## mqnD (1,4-dihydroxy-6-naphtoate synthase) in Streptomyces coelicolor

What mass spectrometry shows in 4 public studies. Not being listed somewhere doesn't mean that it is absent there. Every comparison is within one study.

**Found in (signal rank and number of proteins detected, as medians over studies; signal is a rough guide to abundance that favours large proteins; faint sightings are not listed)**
cultured cells [#940 of 1700 (3 studies, 920 to 1100)]

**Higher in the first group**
strain 2H1I vs wild type [Streptomyces coelicolor colonies grown on SFM agar]: 2-fold (n=3)
strain 9H1A vs wild type [Streptomyces coelicolor colonies grown on SFM agar]: 2-fold (n=3)

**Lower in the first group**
41 h vs 29 h after inoculation (after vs before phosphate depletion) [mycelium of Streptomyces coelicolor M145 from batch fermentations]: 2-fold (n=3)